Icam1 Intercellular adhesion molecule 1, Rattus norvegicus

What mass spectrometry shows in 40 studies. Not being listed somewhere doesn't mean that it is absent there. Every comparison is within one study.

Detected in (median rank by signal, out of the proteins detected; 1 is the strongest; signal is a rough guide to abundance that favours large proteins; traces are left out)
- lung [#230 of 5100 (3 studies, 140 to 390)]
- thymus [#230 of 3800 (1 study)]
- biotube graft [#340 of 1600 (1 study)]
- R28 cells [#570 of 4200 (1 study)]
- bronchoalveolar lavage fluid [#230 of 470 (1 study)]
- urine [#500 of 1900 (1 study)]
- NR8383 cells [#710 of 3700 (2 studies, 500 to 920)]
- astrocytes [#570 of 2200 (2 studies, 140 to 1000)]
- atrial cardiomyocytes [#830 of 4400 (1 study)]
- bone marrow mesenchymal stromal cells [#1100 of 7300 (1 study)]
- spleen [#710 of 2600 (1 study)]
- glomerulus [#1100 of 6200 (1 study)]
- NR8383 macrophages [#520 of 1300 (1 study)]
- cardiomyocytes [#1400 of 4000 (3 studies, 1100 to 1900)]
- cardiomyocyte-neuron co-culture [#1100 of 2500 (1 study)]
- liver [#1500 of 3300 (9 studies, middle half 1200 to 2000)]
- cardiac fibroblasts [#1400 of 2800 (1 study)]
- kidney [#2000 of 5100 (5 studies, 1400 to 3300)]
- spinal cord [#1800 of 3900 (2 studies, 1700 to 1900)]
- kidney tubules [#2600 of 5900 (1 study)]
- skeletal muscle [#2300 of 3400 (1 study)]
- neurointermediate lobe of pituitary [#4300 of 7400 (2 studies, 4200 to 4400)]
- heart primordium [#4500 of 7200 (1 study)]

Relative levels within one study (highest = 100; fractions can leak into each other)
- lung 100, spleen 15, liver 8, kidney 6
- lung 100, kidney 9, skeletal muscle 5, testis 2
- microvascular fragment spheroids 100, angiotumoroids 29, tumor cell spheroids 21

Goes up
- left ventricular myocardium of adult male Sprague-Dawley rats | 4 h after 13.5 min ischemia-reperfusion vs early time point, without preconditioning | 1.7-fold (n=8)
- hippocampus of 8.5-month-old male rats | NHE6 knockout vs wild type | 2.2-fold (n=7)
- liver of rats | ZSF1 obese HFpEF vs WKY control | 1.9-fold (n=5)
- neonatal rat ventricular myocytes in culture | Tbx18 transduction vs GFP transduction | 2.2-fold (n=5)
- rat alveolar macrophage NR8383 cells | iE-DAP (24 h) vs untreated | 2.6-fold (n=4)

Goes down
- angiotumoroids of primary rat breast tumor cells co-cultured with adipose-derived microvascular fragments in low-attachment culture vs spheroids of rat adipose-derived microvascular fragments grown in low-attachment culture | angiotumoroid (tumor cells plus microvascular fragments) vs microvascular fragment spheroid | 3.3-fold (n=4)
- membrane-enriched fraction of rat L6 myoblast cell line differentiated into myotubes | 7-day myotubes vs undifferentiated myoblasts | 1.3-fold (n=3)
- primary liver sinusoidal endothelial cells from male Sprague Dawley rats, cultured on collagen | dexamethasone vs untreated, both at 24 h | 1.4-fold (n=3)
- primary liver sinusoidal endothelial cells from male Sprague Dawley rats, cultured on collagen | dexamethasone plus IL-1β vs IL-1β alone, at 24 h | 1.3-fold (n=3)

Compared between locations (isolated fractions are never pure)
- Rattus norvegicus | kidney vs lung | 16-fold lower (n=8, technical repeats)
- Rattus norvegicus | tubules vs glomeruli, after ex vivo perifusion | 4.8-fold lower (n=3)
- Rattus norvegicus | liver vs brain | 10-fold higher (n=8, technical repeats)
- Rattus norvegicus | lung vs kidney | 10-fold higher (n=4)
- Rattus norvegicus | testis vs kidney | 5.6-fold lower (n=4)